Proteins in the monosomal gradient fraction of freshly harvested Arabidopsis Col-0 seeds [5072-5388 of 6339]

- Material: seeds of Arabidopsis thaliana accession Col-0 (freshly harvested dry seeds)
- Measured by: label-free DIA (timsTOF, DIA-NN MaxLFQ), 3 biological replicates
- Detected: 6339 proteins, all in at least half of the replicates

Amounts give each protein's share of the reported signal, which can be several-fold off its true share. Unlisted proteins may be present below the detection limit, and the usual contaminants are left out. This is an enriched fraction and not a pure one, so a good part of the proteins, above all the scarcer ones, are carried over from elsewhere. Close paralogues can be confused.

| gene | protein id | name | abundance (ppm) |
| --- | --- | --- | --- |
| PLPZETA2 | Q9M9W8 | Phospholipase D zeta 2 | 4.5 |
| CBSDUF4 | Q9ZVS8 | Putative DUF21 domain-containing protein At1g03270 | 4.5 |
| CHLM | Q9SW18 | Magnesium protoporphyrin IX methyltransferase, chloroplastic | 4.5 |
| INT1 | Q8VZR6 | Inositol transporter 1 | 4.4 |
| AT1G53040.1 | Q0WNW2 | Putative tRNA (Met) cytidine acetyltransferase | 4.4 |
| SAC9 | Q7XZU0 | Probable phosphoinositide phosphatase SAC9 | 4.4 |
| LIGB | Q949R4 | Extradiol ring-cleavage dioxygenase | 4.4 |
| At1g30130 | Q9C6Z4 | AT1G30130 protein | 4.4 |
| At2g44790 | O80517 | Uclacyanin-2 | 4.4 |
| WHY2 | Q8VYF7 | Single-stranded DNA-binding protein WHY2, mitochondrial | 4.4 |
| SCYL2B | Q9C9H8 | SCY1-like protein 2 B | 4.4 |
| CALS2 | Q9SL03 | Callose synthase 2 | 4.4 |
| MADA4 | O04342 | At2g30530/T6B20.12 | 4.4 |
| CAMTA3 | Q8GSA7 | Calmodulin-binding transcription activator 3 | 4.4 |
| SWA1 | O82266 | Protein SLOW WALKER 1 | 4.4 |
| At3g58640 | Q94AB2 | non-specific serine/threonine protein kinase | 4.4 |
| HY5 | O24646 | Transcription factor HY5 | 4.4 |
| TRX9 | Q9C9Y6 | Thioredoxin H9 | 4.4 |
| FTSH10 | Q8VZI8 | ATP-dependent zinc metalloprotease FTSH 10, mitochondrial | 4.4 |
| EULS3 | Q945P1 | Ricin B-like lectin EULS3 | 4.4 |
| WEB1 | O48724 | Protein WEAK CHLOROPLAST MOVEMENT UNDER BLUE LIGHT 1 | 4.4 |
| At5g14790 | Q9LEQ9 | ARM repeat superfamily protein | 4.4 |
| At1g09510 | Q5PP57 | At1g09510 | 4.4 |
| MPK6 | Q39026 | Mitogen-activated protein kinase 6 | 4.4 |
| At4g22740 | Q940N4 | AT4g22740/T12H17_130 | 4.4 |
| F9F8.12 | Q9SRL6 | Outer membrane OMP85 family protein | 4.4 |
| AP5M | Q8W0Z6 | AP-5 complex subunit mu | 4.4 |
| PKL | Q9S775 | CHD3-type chromatin-remodeling factor PICKLE | 4.4 |
| AIG2C | Q9MBH1 | Protein AIG2 C | 4.4 |
| At3g62010 | F4IX22 | Metal ion-binding protein | 4.4 |
| SOT11 | Q8RV79 | Cytosolic sulfotransferase 11 | 4.4 |
| FLU | Q940U6 | Protein FLUORESCENT IN BLUE LIGHT, chloroplastic | 4.4 |
| THO6 | Q8L4M1 | THO complex subunit 6 | 4.4 |
| At3g07140 | Q949U5 | GPI transamidase component Gpi16 subunit family protein | 4.4 |
| IAN9 | F4HT21 | Immune-associated nucleotide-binding protein 9 | 4.3 |
| ELP4 | Q9C778 | Elongator complex protein 4 | 4.3 |
| At5g58950 | Q9FIL6 | At5g58950 | 4.3 |
| GID8 | Q84WK5 | Protein GID8 homolog | 4.3 |
| PMK | Q9C6T1 | Phosphomevalonate kinase, peroxisomal | 4.3 |
| CAMTA2 | Q6NPP4 | Calmodulin-binding transcription activator 2 | 4.3 |
| MNS5 | Q9SXC9 | Alpha-mannosidase I MNS5 | 4.3 |
| TANG1 | F4HSZ1 | Symplekin | 4.3 |
| XI-H | F4JM19 | Myosin-14 | 4.3 |
| At2g15860 | F4IJD7 | BAT2 domain protein | 4.3 |
| At2g21440 | Q9SJT4 | Expressed protein | 4.3 |
| At1g50570 | Q9LPS7 | At1g50570 | 4.3 |
| KEA1 | Q9ZTZ7 | K(+) efflux antiporter 1, chloroplastic | 4.3 |
| At4g02470 | Q0WM93 | AAA-type ATPase family protein | 4.3 |
| LACS1 | O22898 | Long chain acyl-CoA synthetase 1 | 4.3 |
| F3A4.70 | Q9SN19 | At3g49990 | 4.3 |
| LIL3.1 | Q9SYX1 | Light-harvesting complex-like protein 3 isotype 1, chloroplastic | 4.3 |
| CYP705A4 | Q8L7H7 | Cytochrome P450, family 705, subfamily A, polypeptide 4 | 4.3 |
| At2g16250 | C0LGK4 | Probable LRR receptor-like serine/threonine-protein kinase At2g16250 | 4.3 |
| GGT2 | Q680I5 | Glutathione hydrolase 2 | 4.3 |
| TPS15 | Q9LS76 | Terpenoid synthase 15 | 4.3 |
| TEB | O22940 | Protein TEEBE | 4.3 |
| SAT32 | F4HUS5 | Interferon-related developmental regulator family protein / IFRD protein family | 4.3 |
| BON2 | Q5S1W2 | Protein BONZAI 2 | 4.3 |
| SMU1 | Q8W117 | Suppressor of mec-8 and unc-52 protein homolog 1 | 4.3 |
| At3g01130 | A0A1I9LP52 | ATP synthase E chain | 4.3 |
| At2g21860 | Q9SJ13 | At2g21860/F7D8.18 | 4.3 |
| At1g28540 | Q9SHP5 | At1g28540 | 4.3 |
| LAMP1 | Q7Y228 | Probable glutamate carboxypeptidase LAMP1 | 4.3 |
| At5g52410 | F4KG64 | Oxidoreductase/transition metal ion-binding protein | 4.3 |
| OXR5 | Q9FKA3 | TLD-domain containing nucleolar protein | 4.2 |
| DEGP14 | Q3E6S8 | Putative protease Do-like 14 | 4.2 |
| CLH1 | O22527 | Chlorophyllase-1 | 4.2 |
| PHB6 | Q9SIL6 | Prohibitin-6, mitochondrial | 4.2 |
| NUGWD1 | B5X503 | At5g11240 | 4.2 |
| HXK3 | Q9LPS1 | Hexokinase-3 | 4.2 |
| IMPA6 | Q9FWY7 | Importin subunit alpha-6 | 4.2 |
| RH57 | Q84TG1 | DEAD-box ATP-dependent RNA helicase 57 | 4.2 |
| At4g38670 | Q8GYY3 | Pathogenesis-related thaumatin superfamily protein | 4.2 |
| CABIN1 | F4JV59 | Calcineurin-binding protein 1 | 4.2 |
| MED23 | F4I4P3 | Mediator of RNA polymerase II transcription subunit 23 | 4.2 |
| TTM2 | Q9C664 | Inorganic pyrophosphatase TTM2 | 4.2 |
| OFUT9 | Q8H1E6 | O-fucosyltransferase 9 | 4.2 |
| RH24 | O22907 | DEAD-box ATP-dependent RNA helicase 24 | 4.2 |
| At1g65560 | F4IBH8 | Zinc-binding dehydrogenase family protein | 4.2 |
| PFP-BETA2 | F4JGR5 | Pyrophosphate--fructose 6-phosphate 1-phosphotransferase subunit beta 2 | 4.2 |
| NKS1 | Q94AM8 | Ubiquitin-associated protein (DUF1068) | 4.2 |
| At5g11230 | Q9LFN3 | Probable sugar phosphate/phosphate translocator At5g11230 | 4.2 |
| MSSP1 | Q96290 | Monosaccharide-sensing protein 1 | 4.2 |
| At1g08570 | O64654 | Thioredoxin-like 1-1, chloroplastic | 4.2 |
| RID2 | Q9LVD0 | 18S rRNA (guanine-N(7))-methyltransferase RID2 | 4.2 |
| At1g06550 | Q9SHJ8 | 3-hydroxyisobutyryl-CoA hydrolase-like protein 5 | 4.2 |
| LOT1 | F4KAQ2 | SAP domain-containing protein | 4.2 |
| At1g43690 | Q8VYV0 | At1g43690/F2J6_4 | 4.2 |
| At1g56145 | F4I3K4 | non-specific serine/threonine protein kinase | 4.2 |
| PME5 | Q5MFV8 | Pectinesterase 5 | 4.2 |
| BRN2 | Q8GZ26 | RNA-binding protein BRN2 | 4.2 |
| ILL2 | P54970 | IAA-amino acid hydrolase ILR1-like 2 | 4.2 |
| RABA1G | Q9LK99 | Ras-related protein RABA1g | 4.2 |
| FAE1 | Q38860 | 3-ketoacyl-CoA synthase 18 | 4.2 |
| At5g10060 | Q8GUK8 | At5g10060 | 4.2 |
| At1g34270 | Q9XID1 | Exostosin family protein | 4.2 |
| UBC13 | Q42541 | Ubiquitin-conjugating enzyme E2 13 | 4.2 |
| GGH2 | O65355 | Gamma-glutamyl hydrolase 2 | 4.2 |
| At5g45170 | Q6NMA9 | At5g45170 | 4.1 |
| At1g78040 | Q8LD45 | Allergen, putative | 4.1 |
| At2g30930 | O80858 | Expressed protein | 4.1 |
| AE7 | Q9C9G6 | Protein AE7 | 4.1 |
| At3g51130 | Q9SD33 | PHAF1 protein At3g51130 | 4.1 |
| At1g31310 | F4I9C1 | Hydroxyproline-rich glycoprotein family protein | 4.1 |
| AERO1 | Q9C7S7 | Endoplasmic reticulum oxidoreductin-1 | 4.1 |
| PHB2 | Q9ZNT7 | Prohibitin-2, mitochondrial | 4.1 |
| RIBA1 | P47924 | Bifunctional riboflavin biosynthesis protein RIBA 1, chloroplastic | 4.1 |
| PTAC12 | F4IHY7 | Protein PLASTID TRANSCRIPTIONALLY ACTIVE 12, chloroplastic | 4.1 |
| GGPP4 | Q9SLG2 | Geranylgeranyl pyrophosphate synthase 4 | 4.1 |
| PER63 | Q9FL16 | Peroxidase 63 | 4.1 |
| EREL1 | F4JTJ2 | PX domain-containing protein EREL1 | 4.1 |
| At2g39725 | Q8VZU1 | Expressed protein | 4.1 |
| F3C22_160 | Q9LXI9 | Protein YIP | 4.1 |
| At5g14720 | Q84WU5 | Protein kinase superfamily protein | 4.1 |
| At4g33940 | Q8L5Z0 | ARM repeat superfamily protein | 4.1 |
| BTAF1 | B5BT18 | TATA-binding protein-associated factor BTAF1 | 4.1 |
| TT9 | Q8W4P9 | Protein TRANSPARENT TESTA 9 | 4.1 |
| VIR | F4J8G7 | Protein virilizer homolog | 4.1 |
| At3g47670 | F4JCN4 | pectinesterase | 4.1 |
| VIP2 | Q9FPW4 | Probable NOT transcription complex subunit VIP2 | 4.1 |
| At5g04520 | Q9LZ73 | 3-oxoacyl-[acyl-carrier-protein] synthase-like protein | 4.1 |
| At4g14342 | P58728 | Uncharacterized protein At4g14342 | 4.1 |
| ECA2 | O23087 | Calcium-transporting ATPase 2, endoplasmic reticulum-type | 4.1 |
| At2g36300 | Q9SJM8 | Protein YIP | 4.1 |
| At1g10490 | Q9XIK4 | RNA cytidine acetyltransferase 1 | 4.1 |
| At4g23670 | Q9SUR0 | AT4G23670 protein | 4.1 |
| OVA7 | Q8RWT8 | Serine--tRNA ligase, chloroplastic/mitochondrial | 4.1 |
| RPSaB | Q8H173 | Small ribosomal subunit protein uS2y | 4.1 |
| ABCB26 | Q8RY46 | ABC transporter B family member 26, chloroplastic | 4.1 |
| TAF5 | Q6S7B0 | Transcription initiation factor TFIID subunit 5 | 4 |
| CSN8 | P43255 | COP9 signalosome complex subunit 8 | 4 |
| ACIP1 | Q8RXZ8 | Ankyrin repeat 30A-like protein (DUF662) | 4 |
| MNC6.16 | Q93XY1 | At5g53620 | 4 |
| FEN1 | O65251 | Flap endonuclease 1 | 4 |
| NAP1 | Q5S2C4 | Protein NAP1 | 4 |
| FDC2 | Q9C7Y4 | Ferredoxin C 2, chloroplastic | 4 |
| PCS1 | Q9S7Z3 | Glutathione gamma-glutamylcysteinyltransferase 1 | 4 |
| THO5B | F4K4J0 | THO complex subunit 5B | 4 |
| EMB2761 | F4IFC5 | Threonine--tRNA ligase, chloroplastic/mitochondrial 2 | 4 |
| CBL3 | Q8LEM7 | Calcineurin B-like protein 3 | 4 |
| F18B3.70 | Q9SVL9 | Esterase/lipase/thioesterase family protein | 4 |
| SPY | Q96301 | Probable UDP-N-acetylglucosamine--peptide N-acetylglucosaminyltransferase SPINDLY | 4 |
| PMAT2 | Q9LRQ8 | Phenolic glucoside malonyltransferase 2 | 4 |
| GALAK | Q8VYG2 | Galacturonokinase | 4 |
| PICL | F4I8Q1 | Myosin heavy chain, embryonic smooth protein | 4 |
| MXH1.10 | Q8VYS9 | EXS (ERD1/XPR1/SYG1) family protein | 4 |
| TRAPPC4 | Q9LZ97 | Trafficking protein particle complex subunit | 4 |
| UTR3 | Q9M9S6 | UDP-galactose/UDP-glucose transporter 3 | 4 |
| GT15 | Q5XF04 | Probable xyloglucan galactosyltransferase GT15 | 4 |
| S2P | F4JUU5 | Membrane-bound transcription factor site-2 protease homolog | 4 |
| At5g10950 | Q9LEU5 | Tudor/PWWP/MBT superfamily protein | 4 |
| HIPP34 | Q0WV37 | Heavy metal-associated isoprenylated plant protein 34 | 4 |
| At1g17010 | F4I629 | 2-oxoglutarate (2OG) and Fe(II)-dependent oxygenase superfamily protein | 4 |
| WDS | Q9FND4 | WD repeat-containing protein WDS homolog | 4 |
| At5g41760 | Q8LGE9 | CMP-sialic acid transporter 1 | 4 |
| B3GALT4 | Q8LEJ9 | Probable beta-1,3-galactosyltransferase 4 | 4 |
| At3g15410 | F4IYR7 | Leucine-rich repeat (LRR) family protein | 4 |
| NHD1 | Q9LT68 | Sodium/proton antiporter 1 | 4 |
| MSL10 | Q9LYG9 | Mechanosensitive ion channel protein 10 | 4 |
| At3g17340 | F4J549 | ARM repeat superfamily protein | 4 |
| At5g27390/F21A20_100 | Q8GXP7 | Large ribosomal subunit protein mL45 | 4 |
| SAC8 | Q96328 | Phosphoinositide phosphatase SAC8 | 4 |
| CPK9 | Q38868 | Calcium-dependent protein kinase 9 | 4 |
| RH32 | Q9FFT9 | DEAD-box ATP-dependent RNA helicase 32 | 4 |
| RUS1 | Q7X6P3 | Protein root UVB sensitive 1, chloroplastic | 3.9 |
| PHT4;4 | Q8GX78 | Ascorbate transporter, chloroplastic | 3.9 |
| IQD30 | Q501D2 | Protein IQ-DOMAIN 30 | 3.9 |
| At3g19000 | Q9LJ66 | 2-oxoglutarate (2OG) and Fe(II)-dependent oxygenase superfamily protein | 3.9 |
| At2g28600 | Q9SIB5 | P-loop containing nucleoside triphosphate hydrolases superfamily protein | 3.9 |
| GHR1 | C0LGQ9 | LRR receptor-like serine/threonine-protein kinase GHR1 | 3.9 |
| At4g04180 | F4JGS0 | P-loop containing nucleoside triphosphate hydrolases superfamily protein | 3.9 |
| GFAT1 | Q9LIP9 | Glutamine--fructose-6-phosphate aminotransferase [isomerizing] 1 | 3.9 |
| At5g18470 | Q94K76 | Curculin-like (Mannose-binding) lectin family protein | 3.9 |
| SSL11 | P92976 | Protein STRICTOSIDINE SYNTHASE-LIKE 11 | 3.9 |
| MJJ3.11 | Q9FFK5 | At5g05710 | 3.9 |
| SYN4 | Q8W1Y0 | Sister chromatid cohesion 1 protein 4 | 3.9 |
| HVT1 | F4INY4 | DExH-box ATP-dependent RNA helicase DExH6 | 3.9 |
| UNE6 | A0A1I9LRM4 | LUC7 related protein | 3.9 |
| SR | Q2PGG3 | Serine racemase | 3.9 |
| At2g19490 | Q9ZUP2 | DNA repair protein recA homolog 3, mitochondrial | 3.9 |
| At1g02890 | F4HZ82 | AAA-type ATPase family protein | 3.9 |
| TGD3 | Q9AT00 | Protein TRIGALACTOSYLDIACYLGLYCEROL 3, chloroplastic | 3.9 |
| At5g19590 | Q8GUJ9 | At5g19590 | 3.9 |
| ICMEL1 | Q8VYP9 | Probable isoprenylcysteine alpha-carbonyl methylesterase ICMEL1 | 3.9 |
| At5g47840 | Q9FIJ7 | Adenylate kinase 2, chloroplastic | 3.9 |
| GCP4 | Q9M350 | Gamma-tubulin complex component 4 | 3.9 |
| PUX2 | Q9ZU93 | Plant UBX domain-containing protein 2 | 3.9 |
| PFK6 | Q9M076 | ATP-dependent 6-phosphofructokinase 6 | 3.9 |
| At4g23540 | F4JNL5 | ARM repeat superfamily protein | 3.9 |
| PYRR | Q9STY4 | Riboflavin biosynthesis protein PYRR, chloroplastic | 3.9 |
| ELO2 | Q9SQV0 | very-long-chain 3-oxoacyl-CoA synthase | 3.9 |
| APP2 | Q8RY11 | Aminopeptidase P2 | 3.9 |
| At4g09580 | Q8L586 | Uncharacterized membrane protein At4g09580 | 3.9 |
| E2FB | Q9FV71 | Transcription factor E2FB | 3.9 |
| CHR5 | F4IV99 | Protein CHROMATIN REMODELING 5 | 3.9 |
| DDB2 | Q6NQ88 | Protein DAMAGED DNA-BINDING 2 | 3.9 |
| At1g06720 | A0A1P8AVE9 | P-loop containing nucleoside triphosphate hydrolases superfamily protein | 3.9 |
| FIP2 | Q9SE95 | FH protein interacting protein FIP2 | 3.9 |
| ABCG8 | Q9FLX5 | ABC transporter G family member 8 | 3.9 |
| F3A4.130 | Q9SN13 | At3g50050 | 3.9 |
| PRMT13 | Q84W92 | Probable histone-arginine methyltransferase 1.3 | 3.9 |
| At3g20720 | Q84R14 | Amino-terminal region of chorein | 3.9 |
| SAC4 | Q7XZU1 | Phosphoinositide phosphatase SAC4 | 3.9 |
| ISA1 | O04196 | Isoamylase 1, chloroplastic | 3.9 |
| SD25 | Q8RWZ5 | G-type lectin S-receptor-like serine/threonine-protein kinase SD2-5 | 3.9 |
| SMD1A | Q9SSF1 | Small nuclear ribonucleoprotein SmD1a | 3.9 |
| NMT2 | Q944H0 | Phosphoethanolamine N-methyltransferase 2 | 3.8 |
| FH13 | Q9LVN1 | Formin-like protein 13 | 3.8 |
| PKP3 | Q93Z53 | Plastidial pyruvate kinase 3, chloroplastic | 3.8 |
| CHR10 | F4IV45 | Probable helicase CHR10 | 3.8 |
| At3g53470 | F4JAF4 | 2,3-bisphosphoglycerate-independent phosphoglycerate mutase | 3.8 |
| EDD1 | Q8L785 | Glycine--tRNA ligase, chloroplastic/mitochondrial 2 | 3.8 |
| ETR1 | P49333 | Ethylene receptor 1 | 3.8 |
| JOX1 | Q9SRM3 | Jasmonate-induced oxygenase 1 | 3.8 |
| KJC2 | F4IFA4 | ADP-glucose pyrophosphorylase family protein | 3.8 |
| FPG1 | O80358 | Formamidopyrimidine-DNA glycosylase | 3.8 |
| VAMP713 | Q9LFP1 | Vesicle-associated membrane protein 713 | 3.8 |
| At3g07640 | Q8L8V4 | At3g07640 | 3.8 |
| MTX1 | O64471 | Mitochondrial outer membrane import complex protein METAXIN | 3.8 |
| SRFR1 | F4JS25 | Suppressor of RPS4-RLD 1 | 3.8 |
| At3g62310 | Q9LZQ9 | Probable pre-mRNA-splicing factor ATP-dependent RNA helicase DEAH2 | 3.8 |
| MVP1 | Q7XA74 | Inactive GDSL esterase/lipase-like protein 25 | 3.8 |
| ACER | Q94IB9 | Alkaline ceramidase | 3.8 |
| VPS60-2 | Q9FMC5 | Vacuolar protein sorting-associated protein 60.2 | 3.8 |
| CAT4 | Q8W4K3 | Cationic amino acid transporter 4, vacuolar | 3.8 |
| CIP111 | Q9LET7 | Calmodulin-interacting protein 111 | 3.8 |
| STN8 | Q9LZV4 | Serine/threonine-protein kinase STN8, chloroplastic | 3.8 |
| MWD22.21 | Q9LU48 | Acid phosphatase | 3.8 |
| PER19 | O22959 | Peroxidase 19 | 3.8 |
| CPL1 | Q5YDB6 | RNA polymerase II C-terminal domain phosphatase-like 1 | 3.8 |
| RH13 | Q93Y39 | DEAD-box ATP-dependent RNA helicase 13 | 3.8 |
| RS31 | P92964 | Serine/arginine-rich splicing factor RS31 | 3.8 |
| PAC | Q39089 | Protein PALE CRESS, chloroplastic | 3.8 |
| PYL2 | O80992 | Abscisic acid receptor PYL2 | 3.8 |
| RD29A | Q06738 | Low-temperature-induced 78 kDa protein | 3.8 |
| APG3 | Q8RX79 | Peptide chain release factor APG3, chloroplastic | 3.8 |
| BSK3 | Q8W4L3 | Serine/threonine-protein kinase BSK3 | 3.8 |
| At1g47310 | Q9FX03 | At1g47310 | 3.8 |
| At1g07700 | Q9C5C5 | Thioredoxin-like 4, chloroplastic | 3.8 |
| At3g12590 | F4J9U2 | ARM repeat superfamily protein | 3.8 |
| DRT111 | P42698 | DNA-damage-repair/toleration protein 111 | 3.8 |
| ROS1 | Q9SJQ6 | DNA glycosylase/AP lyase ROS1 | 3.8 |
| UBP23 | Q9FPS4 | Ubiquitin carboxyl-terminal hydrolase 23 | 3.8 |
| RST1 | Q7XZF5 | Protein RST1 | 3.8 |
| BSK7 | F4I3M3 | Serine/threonine-protein kinase BSK7 | 3.7 |
| At4g32610 | Q0WTS1 | Copper ion binding protein | 3.7 |
| PAE5 | Q9SR22 | Pectin acetylesterase 5 | 3.7 |
| At5g10020 | Q0WR59 | Probable inactive receptor kinase At5g10020 | 3.7 |
| ANT1 | Q9SF09 | Amino acid transporter ANT1 | 3.7 |
| HCF164 | O23166 | Thioredoxin-like protein HCF164, chloroplastic | 3.7 |
| At2g15730 | Q6NM29 | At2g15730 | 3.7 |
| XXT1 | Q9LZJ3 | Xyloglucan 6-xylosyltransferase 1 | 3.7 |
| CTPA2 | O23614 | Carboxyl-terminal-processing peptidase 2, chloroplastic | 3.7 |
| SSU72 | A0A1P8AMK1 | RNA polymerase II subunit A C-terminal domain phosphatase SSU72 | 3.7 |
| RNL | Q0WL81 | tRNA ligase 1 | 3.7 |
| At5g18940 | Q8L9L9 | At5g18940 | 3.7 |
| TS2 | Q9SSP5 | Threonine synthase 2, chloroplastic | 3.7 |
| BOP1 | F4IH25 | Ribosome biogenesis protein BOP1 homolog | 3.7 |
| IWS1 | F4ICK8 | Protein IWS1 homolog 1 | 3.7 |
| NOP2B | Q8VYM6 | 26S rRNA (cytosine-C(5))-methyltransferase NOP2B | 3.7 |
| TIC56 | Q7Y1W1 | Protein TIC 56, chloroplastic | 3.7 |
| CYP59 | Q6Q151 | Peptidyl-prolyl cis-trans isomerase CYP59 | 3.7 |
| At1g22410 | Q9SK84 | Phospho-2-dehydro-3-deoxyheptonate aldolase | 3.7 |
| LSMT-L | Q9XI84 | [Fructose-bisphosphate aldolase]-lysine N-methyltransferase, chloroplastic | 3.7 |
| RER1 | Q9FGP9 | Protein RETICULATA-RELATED 1, chloroplastic | 3.7 |
| BBR | Q9LT17 | E3 ubiquitin ligase BIG BROTHER-related | 3.7 |
| At2g32000 | F4ISQ7 | DNA topoisomerase 3-beta | 3.7 |
| TPC1 | Q94KI8 | Two pore calcium channel protein 1 | 3.7 |
| dl4930w | O23619 | SNARE associated Golgi protein family | 3.7 |
| ENF2 | Q66GJ0 | At1g31410 | 3.7 |
| TIC100 | Q8LPR8 | Protein TIC 100 | 3.7 |
| PIE1 | Q7X9V2 | Protein PHOTOPERIOD-INDEPENDENT EARLY FLOWERING 1 | 3.7 |
| CBSCBSPB5/CBSCBSPB4 | P0DH79 | CBS domain-containing protein CBSCBSPB5 | 3.7 |
| ABCB20 | Q9M3B9 | ABC transporter B family member 20 | 3.7 |
| XRN4 | Q9FQ04 | 5'-3' exoribonuclease 4 | 3.7 |
| DGR2 | Q94F20 | Protein DUF642 L-GALACTONO-1,4-LACTONE-RESPONSIVE GENE 2 | 3.7 |
| CRWN3 | Q9CA42 | Protein CROWDED NUCLEI 3 | 3.7 |
| DAPB2 | Q8LB01 | 4-hydroxy-tetrahydrodipicolinate reductase 2, chloroplastic | 3.7 |
| PPAN | Q9ASU7 | Peter Pan-like protein | 3.7 |
| gpmA1 | Q9LM13 | 2,3-bisphosphoglycerate-dependent phosphoglycerate mutase 1 | 3.7 |
| RPA2B | Q8LFJ8 | Replication protein A 32 kDa subunit B | 3.7 |
| At3g50520 | Q9SCS3 | Phosphoglycerate mutase-like protein 4 | 3.6 |
| CPK1 | Q06850 | Calcium-dependent protein kinase 1 | 3.6 |
| XI-B | F4I460 | Myosin-8 | 3.6 |
| CBSCBSPB1 | Q9FMV3 | CBS domain-containing protein CBSCBSPB1 | 3.6 |
| TPS9 | Q9LRA7 | Probable alpha,alpha-trehalose-phosphate synthase [UDP-forming] 9 | 3.6 |
| GSTU27 | Q9LZG7 | Glutathione S-transferase U27 | 3.6 |
| MWD22.17 | Q500Z1 | At5g51220 | 3.6 |
| MXI10.2 | F4KA67 | Alpha/beta-Hydrolases superfamily protein | 3.6 |
| RBG4 | Q9LIS2 | Glycine-rich RNA-binding protein 4, mitochondrial | 3.6 |
| PDCD5 | F4I354 | Double-stranded DNA-binding family protein | 3.6 |
| CBSCBSPB2 | Q9SJQ5 | CBS domain-containing protein CBSCBSPB2 | 3.6 |
| At3g02710 | A3KPF3 | ARM repeat superfamily protein | 3.6 |
| STL2 | Q9SCN0 | Probable glycosyltransferase STELLO2 | 3.6 |
| At5g49530 | Q9FGZ3 | SIN-like family protein | 3.6 |
| NADK2 | Q9C5W3 | NAD kinase 2, chloroplastic | 3.6 |
| ISPG | F4K0E8 | 4-hydroxy-3-methylbut-2-en-1-yl diphosphate synthase (ferredoxin), chloroplastic | 3.6 |
| HMA1 | Q9M3H5 | Probable cadmium/zinc-transporting ATPase HMA1, chloroplastic | 3.6 |
| F21F14.40 | Q9M277 | AT3g61870/F21F14_40 | 3.6 |
| FHY1 | Q84VZ1 | Flavin mononucleotide hydrolase 1, chloroplatic | 3.6 |
| MUA2.19 | Q9FKL3 | Kinase superfamily with octicosapeptide/Phox/Bem1p domain-containing protein | 3.6 |
| CIPK12 | Q9SN43 | CBL-interacting serine/threonine-protein kinase 12 | 3.6 |
| MQM1.5 | Q9LSZ8 | At5g23680 | 3.6 |
| ATG14B | Q8H1E1 | DNA-directed RNA polymerase II protein | 3.6 |
| TRZ2 | Q8L633 | tRNase Z TRZ2, chloroplastic | 3.6 |
| At3g18790 | Q9LS97 | AT3G18790 protein | 3.6 |
| NUP93B | F4J284 | Nuclear pore complex protein NUP93B | 3.6 |
| ALPHA-ADR | Q8LPL6 | AP-2 complex subunit alpha-1 | 3.6 |
| FIM5 | Q9FKI0 | Fimbrin-5 | 3.6 |
| CPP1 | Q9FN50 | Protein CHAPERONE-LIKE PROTEIN OF POR1, chloroplastic | 3.6 |
| At3g25150 | F4J8X6 | Nuclear transport factor 2 (NTF2) family protein with RNA binding (RRM-RBD-RNP motifs) domain-containing protein | 3.6 |
| At1g09910 | F4I2M8 | rhamnogalacturonan endolyase | 3.6 |
| FAB1A | Q0WUR5 | 1-phosphatidylinositol-3-phosphate 5-kinase FAB1A | 3.6 |
| PUB44 | Q9LM76 | U-box domain-containing protein 44 | 3.6 |
| PAT07 | Q0WQK2 | Probable protein S-acyltransferase 7 | 3.6 |
| PGPS2 | Q9M2W3 | CDP-diacylglycerol--glycerol-3-phosphate 3-phosphatidyltransferase 2 | 3.6 |
| At3g18230 | Q9LJQ7 | At3g18230 | 3.6 |